== GGGtGRT protein (Amuc_1903), Akkermansia muciniphila ==

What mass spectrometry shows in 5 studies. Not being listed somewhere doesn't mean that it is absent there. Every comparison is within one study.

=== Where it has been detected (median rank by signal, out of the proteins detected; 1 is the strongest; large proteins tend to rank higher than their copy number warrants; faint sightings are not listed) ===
cultured cells; no. 62 of 710 (3 studies, 19 to 120)
feces (Mus musculus with Bacteroides caecimuris with Akkermansia muciniphila); no. 640 of 3900 (1 study)

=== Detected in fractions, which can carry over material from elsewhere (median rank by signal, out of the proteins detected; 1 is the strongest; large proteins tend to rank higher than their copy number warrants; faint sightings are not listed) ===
cultured cells, EV-free supernatant; no. 27 of 1000 (1 study)

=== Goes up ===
added Akkermansia muciniphila vs Bacteroides caecimuris alone, in control mice [feces of gnotobiotic mice colonized with Bacteroides caecimuris]: quantified only in wild type, +Akkermansia (n=6)

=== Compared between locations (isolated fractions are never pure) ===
extracellular vesicles vs EV-free supernatant [secreted fractions of Akkermansia muciniphila culture medium]: 38-fold lower (n=3)